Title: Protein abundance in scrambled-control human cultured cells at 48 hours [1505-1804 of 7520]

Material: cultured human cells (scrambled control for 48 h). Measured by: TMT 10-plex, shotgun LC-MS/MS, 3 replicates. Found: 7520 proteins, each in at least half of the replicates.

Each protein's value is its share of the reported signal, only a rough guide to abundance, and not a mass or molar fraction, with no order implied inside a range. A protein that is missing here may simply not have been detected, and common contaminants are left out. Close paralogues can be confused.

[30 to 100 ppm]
symbol	accession	name
AACS	Q86V21	Acetoacetyl-CoA synthetase
AASDHPPT	Q9NRN7	L-aminoadipate-semialdehyde dehydrogenase-phosphopantetheinyl transferase
ABR	Q12979	Active breakpoint cluster region-related protein
ACAA2	P42765	3-ketoacyl-CoA thiolase, mitochondrial
ADAM10	O14672	Disintegrin and metalloproteinase domain-containing protein 10
ADISSP	Q9GZN8	Adipose-secreted signaling protein
AGPS	O00116	Alkyldihydroxyacetonephosphate synthase, peroxisomal
AKAP8L	Q9ULX6	A-kinase anchor protein 8-like
AKR7A2	O43488	Aflatoxin B1 aldehyde reductase member 2
AP3M1	Q9Y2T2	AP-3 complex subunit mu-1
APPL1	Q9UKG1	DCC-interacting protein 13-alpha
ARAP1	Q96P48	Arf-GAP with Rho-GAP domain, ANK repeat and PH domain-containing protein 1
ARFGAP3	Q9NP61	ADP-ribosylation factor GTPase-activating protein 3
ARFIP1	P53367	Arfaptin-1
ARHGAP5	Q13017	Rho GTPase-activating protein 5
ARL6IP5	O75915	PRA1 family protein 3
ARPC5L	Q9BPX5	Actin-related protein 2/3 complex subunit 5-like protein
ATOX1	O00244	Copper transport protein ATOX1
ATP5F1C	P36542	ATP synthase F(1) complex subunit gamma, mitochondrial
BCCIP	Q9P287	BRCA2 and CDKN1A-interacting protein
C11orf98	E9PRG8	Uncharacterized protein C11orf98
C19orf53	Q9UNZ5	Leydig cell tumor 10 kDa protein homolog
CALCOCO2	Q13137	Calcium-binding and coiled-coil domain-containing protein 2
CAPNS2	Q96L46	Calpain small subunit 2
CARM1	Q86X55	Histone-arginine methyltransferase CARM1
CBX3	Q13185	Chromobox protein homolog 3
CCDC47	Q96A33	PAT complex subunit CCDC47
CCDC86	Q9H6F5	Coiled-coil domain-containing protein 86
CCN1	O00622	CCN family member 1
CD2AP	Q9Y5K6	CD2-associated protein
CD81	P60033	CD81 antigen
CDC27	P30260	Cell division cycle protein 27 homolog
CERT1	Q9Y5P4	Ceramide transfer protein
CHD1	O14646	Chromodomain-helicase-DNA-binding protein 1
CHD3	Q12873	Chromodomain-helicase-DNA-binding protein 3
CHERP	Q8IWX8	Calcium homeostasis endoplasmic reticulum protein
CHMP3	Q9Y3E7	Charged multivesicular body protein 3
CHMP5	Q9NZZ3	Charged multivesicular body protein 5
CIAPIN1	Q6FI81	Anamorsin
CISD2	Q8N5K1	CDGSH iron-sulfur domain-containing protein 2
CLPB	Q9H078	Mitochondrial disaggregase
CNOT1	A5YKK6	CCR4-NOT transcription complex subunit 1
COMT	P21964	Catechol O-methyltransferase
COPS2	P61201	COP9 signalosome complex subunit 2
COPS3	Q9UNS2	COP9 signalosome complex subunit 3
CPNE2	Q96FN4	Copine-2
CPNE7	Q9UBL6	Copine-7
CPNE8	Q86YQ8	Copine-8
CPSF1	Q10570	Cleavage and polyadenylation specificity factor subunit 1
CRYZ	Q08257	Quinone oxidoreductase
CSTB	P04080	Cystatin-B
CSTF2T	Q9H0L4	Cleavage stimulation factor subunit 2 tau variant
CTNNB1	P35222	Catenin beta-1
CTNNBL1	Q8WYA6	Beta-catenin-like protein 1
CTPS2	Q9NRF8	CTP synthase 2
CUL3	Q13618	Cullin-3
DCTN4	Q9UJW0	Dynactin subunit 4
DDAH2	O95865	Putative hydrolase DDAH2
DDX24	Q9GZR7	ATP-dependent RNA helicase DDX24
DDX6	P26196	Probable ATP-dependent RNA helicase DDX6
DHX16	O60231	Pre-mRNA-splicing factor ATP-dependent RNA helicase DHX16
DLG1	Q12959	Disks large homolog 1
DNAJC13	O75165	DnaJ homolog subfamily C member 13
DNAJC3	Q13217	DnaJ homolog subfamily C member 3
DNAJC5	Q9H3Z4	DnaJ homolog subfamily C member 5
DNAJC9	Q8WXX5	DnaJ homolog subfamily C member 9
DTD1	Q8TEA8	D-aminoacyl-tRNA deacylase 1
DYNC1I2	Q13409	Cytoplasmic dynein 1 intermediate chain 2
EEF1E1	O43324	Eukaryotic translation elongation factor 1 epsilon-1
EFHD2	Q96C19	EF-hand domain-containing protein D2
EIF2B2	P49770	Translation initiation factor eIF2B subunit beta
EIF2B3	Q9NR50	Translation initiation factor eIF2B subunit gamma
EIF2B4	Q9UI10	Translation initiation factor eIF2B subunit delta
ELMO2	Q96JJ3	Engulfment and cell motility protein 2
ELOC	Q15369	Elongin-C
EMD	P50402	Emerin
ENOPH1	Q9UHY7	Enolase-phosphatase E1
EPHX1	P07099	Epoxide hydrolase 1
ESD	P10768	S-formylglutathione hydrolase
ESYT2	A0FGR8	Extended synaptotagmin-2
EXOC4	Q96A65	Exocyst complex component 4
EXOSC10	Q01780	Exosome complex component 10
FAF2	Q96CS3	FAS-associated factor 2
FAM3C	Q92520	Protein FAM3C
FAT1	Q14517	Protocadherin Fat 1
FHL2	Q14192	Four and a half LIM domains protein 2
FKBP5	Q13451	Peptidyl-prolyl cis-trans isomerase FKBP5
FKBP9	O95302	Peptidyl-prolyl cis-trans isomerase FKBP9
FLOT1	O75955	Flotillin-1
FNBP1	Q96RU3	Formin-binding protein 1
G3BP2	Q9UN86	Ras GTPase-activating protein-binding protein 2
GALNT7	Q86SF2	N-acetylgalactosaminyltransferase 7
GAPVD1	Q14C86	GTPase-activating protein and VPS9 domain-containing protein 1
GBA1	P04062	Lysosomal acid glucosylceramidase
GBF1	Q92538	Golgi-specific brefeldin A-resistance guanine nucleotide exchange factor 1
GFM1	Q96RP9	Elongation factor G, mitochondrial
GFUS	Q13630	GDP-L-fucose synthase
GIT2	Q14161	ARF GTPase-activating protein GIT2
GMFB	P60983	Glia maturation factor beta
GMPR2	Q9P2T1	GMP reductase 2
GNA13	Q14344	Guanine nucleotide-binding protein subunit alpha-13
GNAI1	P63096	Guanine nucleotide-binding protein G(i) subunit alpha-1
GNS	P15586	N-acetylglucosamine-6-sulfatase
GOLGA4	Q13439	Golgin subfamily A member 4
GOSR1	O95249	Golgi SNAP receptor complex member 1
GPD2	P43304	Glycerol-3-phosphate dehydrogenase, mitochondrial
GPS1	Q13098	COP9 signalosome complex subunit 1
GRSF1	Q12849	G-rich sequence factor 1
GSK3A	P49840	Glycogen synthase kinase-3 alpha
GSR	P00390	Glutathione reductase, mitochondrial
GTF2F1	P35269	General transcription factor IIF subunit 1
GTF2I	P78347	General transcription factor II-I
HDGFL2	Q7Z4V5	Hepatoma-derived growth factor-related protein 2
HEXB	P07686	Beta-hexosaminidase subunit beta
HLA-B	P01889	HLA class I histocompatibility antigen, B alpha chain
HLA-C	P10321	HLA class I histocompatibility antigen, C alpha chain
HMGA2	P52926	High mobility group protein HMGI-C
HMGN1	P05114	Non-histone chromosomal protein HMG-14
HSPBP1	Q9NZL4	Hsp70-binding protein 1
HTATIP2	Q9BUP3	Protein HTATIP2
IFIT2	P09913	Interferon-induced protein with tetratricopeptide repeats 2
IGF2BP3	O00425	Insulin-like growth factor 2 mRNA-binding protein 3
IL6ST	P40189	Interleukin-6 receptor subunit beta
IMUP	Q9GZP8	Immortalization up-regulated protein
INPPL1	O15357	Phosphatidylinositol 3,4,5-trisphosphate 5-phosphatase 2
IQGAP3	Q86VI3	Ras GTPase-activating-like protein IQGAP3
IST1	P53990	IST1 homolog
ITGA5	P08648	Integrin alpha-5
JAK1	P23458	Tyrosine-protein kinase JAK1
KIF2A	O00139	Kinesin-like protein KIF2A
KPNA1	P52294	Importin subunit alpha-5
KPNA4	O00629	Importin subunit alpha-3
KPNA5	O15131	Importin subunit alpha-6
LARP4B	Q92615	La-related protein 4B
LRRC40	Q9H9A6	Leucine-rich repeat-containing protein 40
LRRFIP1	Q32MZ4	Leucine-rich repeat flightless-interacting protein 1
LSM7	Q9UK45	U6 snRNA-associated Sm-like protein LSm7
LUC7L3	O95232	Luc7-like protein 3
LYAR	Q9NX58	Cell growth-regulating nucleolar protein
LYPLA2	O95372	Acyl-protein thioesterase 2
MACROH2A2	Q9P0M6	Core histone macro-H2A.2
MAN2A1	Q16706	Alpha-mannosidase 2
MANF	P55145	Mesencephalic astrocyte-derived neurotrophic factor
MAP1LC3B2	A6NCE7	Microtubule-associated protein 1 light chain 3 beta 2
MAP2K3	P46734	Dual specificity mitogen-activated protein kinase kinase 3
MAPK3	P27361	Mitogen-activated protein kinase 3
MARK2	Q7KZI7	Serine/threonine-protein kinase MARK2
MBNL2	Q5VZF2	Muscleblind-like protein 2
MCM5	P33992	DNA replication licensing factor MCM5
MINK1	Q8N4C8	Misshapen-like kinase 1
MOGS	Q13724	Mannosyl-oligosaccharide glucosidase
MROH1	Q8NDA8	Maestro heat-like repeat-containing protein family member 1
MSH2	P43246	DNA mismatch repair protein Msh2
MTCH1	Q9NZJ7	Mitochondrial carrier homolog 1
NAA25	Q14CX7	N-alpha-acetyltransferase 25, NatB auxiliary subunit
NACA	E9PAV3	Nascent polypeptide-associated complex subunit alpha, muscle-specific form
NAGK	Q9UJ70	N-acetyl-D-glucosamine kinase
NCAPH	Q15003	Condensin complex subunit 2
NCLN	Q969V3	BOS complex subunit NCLN
NDRG1	Q92597	Protein NDRG1
NDUFA6	P56556	NADH dehydrogenase [ubiquinone] 1 alpha subcomplex subunit 6
NDUFAF2	Q8N183	NADH dehydrogenase [ubiquinone] 1 alpha subcomplex assembly factor 2
NEK7	Q8TDX7	Serine/threonine-protein kinase Nek7
NEMF	O60524	Ribosome quality control complex subunit NEMF
NMD3	Q96D46	60S ribosomal export protein NMD3
NPC1	O15118	NPC intracellular cholesterol transporter 1
NRP1	O14786	Neuropilin-1
NT5C2	P49902	Cytosolic purine 5'-nucleotidase
NT5DC3	Q86UY8	5'-nucleotidase domain-containing protein 3
NUDT21	O43809	Cleavage and polyadenylation specificity factor subunit 5
NUFIP2	Q7Z417	FMR1-interacting protein NUFIP2
NUP133	Q8WUM0	Nuclear pore complex protein Nup133
NUP160	Q12769	Nuclear pore complex protein Nup160
NUP50	Q9UKX7	Nuclear pore complex protein Nup50
NXF1	Q9UBU9	Nuclear RNA export factor 1
OGA	O60502	Protein O-GlcNAcase
OPTN	Q96CV9	Optineurin
OSBPL8	Q9BZF1	Oxysterol-binding protein-related protein 8
OTUB1	Q96FW1	Ubiquitin thioesterase OTUB1
PBDC1	Q9BVG4	Protein PBDC1
PBK	Q96KB5	Lymphokine-activated killer T-cell-originated protein kinase
PCBP4	P57723	Poly(rC)-binding protein 4
PCYOX1	Q9UHG3	Prenylcysteine oxidase 1
PDAP1	Q13442	28 kDa heat- and acid-stable phosphoprotein
PDCD6	O75340	Programmed cell death protein 6
PDHB	P11177	Pyruvate dehydrogenase E1 component subunit beta, mitochondrial
PEPD	P12955	Xaa-Pro dipeptidase
PFDN5	Q99471	Prefoldin subunit 5
PGRMC1	O00264	Membrane-associated progesterone receptor component 1
PGRMC2	O15173	Membrane-associated progesterone receptor component 2
PHLDA1	Q8WV24	Pleckstrin homology-like domain family A member 1
PHPT1	Q9NRX4	14 kDa phosphohistidine phosphatase
PKN2	Q16513	Serine/threonine-protein kinase N2
PLIN2	Q99541	Perilipin-2
PNKP	Q96T60	Bifunctional polynucleotide phosphatase/kinase
PODXL	O00592	Podocalyxin
POFUT1	Q9H488	GDP-fucose protein O-fucosyltransferase 1
POLD1	P28340	DNA polymerase delta catalytic subunit
PPAN	Q9NQ55	Suppressor of SWI4 1 homolog
PPIH	O43447	Peptidyl-prolyl cis-trans isomerase H
PPP1R10	Q96QC0	Serine/threonine-protein phosphatase 1 regulatory subunit 10
PPP1R13L	Q8WUF5	RelA-associated inhibitor
PPP2R5D	Q14738	Serine/threonine-protein phosphatase 2A 56 kDa regulatory subunit delta isoform
PSIP1	O75475	PC4 and SFRS1-interacting protein
PSMD14	O00487	26S proteasome non-ATPase regulatory subunit 14
PSMD5	Q16401	26S proteasome non-ATPase regulatory subunit 5
PUM3	Q15397	Pumilio homolog 3
PWP1	Q13610	Periodic tryptophan protein 1 homolog
RAB3GAP1	Q15042	Rab3 GTPase-activating protein catalytic subunit
RABGAP1	Q9Y3P9	Rab GTPase-activating protein 1
RAPH1	Q70E73	Ras-associated and pleckstrin homology domains-containing protein 1
RBBP6	Q7Z6E9	E3 ubiquitin-protein ligase RBBP6
RBM10	P98175	RNA-binding protein 10
RBM3	P98179	RNA-binding protein 3
RBPJ	Q06330	Recombining binding protein suppressor of hairless
RCC1	P18754	Regulator of chromosome condensation
RELA	Q04206	Transcription factor p65
REXO2	Q9Y3B8	Oligoribonuclease, mitochondrial
RIC8A	Q9NPQ8	Chaperone Ric-8A
RIGI	O95786	Antiviral innate immune response receptor RIG-I
RIOX1	Q9H6W3	Ribosomal oxygenase 1
RIOX2	Q8IUF8	Ribosomal oxygenase 2
RNF213	Q63HN8	E3 ubiquitin-protein ligase RNF213
RNMT	O43148	mRNA cap guanine-N(7) methyltransferase
RPAP3	Q9H6T3	RNA polymerase II-associated protein 3
RPLP2	P05387	Large ribosomal subunit protein P2
RPS15	P62841	Small ribosomal subunit protein uS19
RPS6KA1	Q15418	Ribosomal protein S6 kinase alpha-1
RRS1	Q15050	Ribosome biogenesis regulatory protein homolog
SAE1	Q9UBE0	SUMO-activating enzyme subunit 1
SART1	O43290	U4/U6.U5 tri-snRNP-associated protein 1
SCARB2	Q14108	Lysosome membrane protein 2
SCCPDH	Q8NBX0	Saccharopine dehydrogenase-like oxidoreductase
SCFD1	Q8WVM8	Sec1 family domain-containing protein 1
SDHB	P21912	Succinate dehydrogenase [ubiquinone] iron-sulfur subunit, mitochondrial
SEC11A	P67812	Signal peptidase complex catalytic subunit SEC11A
SEC24D	O94855	Protein transport protein Sec24D
SEC61A1	P61619	Protein transport protein Sec61 subunit alpha isoform 1
SEC63	Q9UGP8	Translocation protein SEC63 homolog
SEMA7A	O75326	Semaphorin-7A
SEPTIN6	Q14141	Septin-6
SLC25A1	P53007	Tricarboxylate transport protein, mitochondrial
SLC25A11	Q02978	Mitochondrial 2-oxoglutarate/malate carrier protein
SLC27A4	Q6P1M0	Long-chain fatty acid transport protein 4
SLC2A1	P11166	Solute carrier family 2, facilitated glucose transporter member 1
SLC38A2	Q96QD8	Sodium-coupled neutral amino acid symporter 2
SNRPD3	P62318	Small nuclear ribonucleoprotein Sm D3
SNRPGP15	A8MWD9	Putative small nuclear ribonucleoprotein G-like protein 15
SNX9	Q9Y5X1	Sorting nexin-9
SOD2	P04179	Superoxide dismutase [Mn], mitochondrial
SORD	Q00796	Sorbitol dehydrogenase
SPTLC1	O15269	Serine palmitoyltransferase 1
SPTLC2	O15270	Serine palmitoyltransferase 2
SQSTM1	Q13501	Sequestosome-1
SRPK1	Q96SB4	SRSF protein kinase 1
SRPRB	Q9Y5M8	Signal recognition particle receptor subunit beta
SRRM1	Q8IYB3	Serine/arginine repetitive matrix protein 1
SRSF10	O75494	Serine/arginine-rich splicing factor 10
SRSF5	Q13243	Serine/arginine-rich splicing factor 5
ST13	P50502	Hsc70-interacting protein
STX5	Q13190	Syntaxin-5
STX7	O15400	Syntaxin-7
STXBP2	Q15833	Syntaxin-binding protein 2
STXBP3	O00186	Syntaxin-binding protein 3
SUMF2	Q8NBJ7	Inactive C-alpha-formylglycine-generating enzyme 2
SUPT6H	Q7KZ85	Transcription elongation factor SPT6
TACC1	O75410	Transforming acidic coiled-coil-containing protein 1
THOC2	Q8NI27	THO complex subunit 2
THYN1	Q9P016	Thymocyte nuclear protein 1
TMED9	Q9BVK6	Transmembrane emp24 domain-containing protein 9
TMEM33	P57088	Transmembrane protein 33
TMSB10	P63313	Thymosin beta-10
TNKS1BP1	Q9C0C2	182 kDa tankyrase-1-binding protein
TNPO2	O14787	Transportin-2
TPX2	Q9ULW0	Targeting protein for Xklp2
TRMT1	Q9NXH9	tRNA (guanine(26)-N(2))-dimethyltransferase
TRMT10C	Q7L0Y3	tRNA methyltransferase 10 homolog C
TRMT6	Q9UJA5	tRNA (adenine(58)-N(1))-methyltransferase non-catalytic subunit TRM6
TWF2	Q6IBS0	Twinfilin-2
TXNL1	O43396	Thioredoxin-like protein 1
U2AF1	Q01081	Splicing factor U2AF 35 kDa subunit
UACA	Q9BZF9	Uveal autoantigen with coiled-coil domains and ankyrin repeats
UBA3	Q8TBC4	NEDD8-activating enzyme E1 catalytic subunit
UBE2K	P61086	Ubiquitin-conjugating enzyme E2 K
UBE2Z	Q9H832	Ubiquitin-conjugating enzyme E2 Z
UFD1	Q92890	Ubiquitin recognition factor in ER-associated degradation protein 1
UNC13D	Q70J99	Protein unc-13 homolog D
USP15	Q9Y4E8	Ubiquitin carboxyl-terminal hydrolase 15
VASP	P50552	Vasodilator-stimulated phosphoprotein
VPS52	Q8N1B4	Vacuolar protein sorting-associated protein 52 homolog
VTA1	Q9NP79	Vacuolar protein sorting-associated protein VTA1 homolog
WAPL	Q7Z5K2	Wings apart-like protein homolog
WDR43	Q15061	WD repeat-containing protein 43
WDR44	Q5JSH3	WD repeat-containing protein 44
WFS1	O76024	Wolframin
XPOT	O43592	Exportin-T
YEATS2	Q9ULM3	YEATS domain-containing protein 2
YME1L1	Q96TA2	ATP-dependent zinc metalloprotease YME1L1
ZC3H15	Q8WU90	Zinc finger CCCH domain-containing protein 15
ZNF638	Q14966	Zinc finger protein 638